## Hypsibius exemplaris BV898_02636 – Eukaryotic translation initiation factor 5B

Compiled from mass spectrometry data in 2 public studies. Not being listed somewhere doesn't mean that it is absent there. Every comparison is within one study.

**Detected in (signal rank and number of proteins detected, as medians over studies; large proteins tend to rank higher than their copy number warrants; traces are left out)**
* whole organism	rank 1000 of 2700 (1 study)
* whole body	rank 1100 of 2000 (1 study)

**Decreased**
* 500 Gy gamma irradiation with 18 h recovery vs untreated [whole adult Hypsibius exemplaris tardigrades]: 1.5-fold (n=3)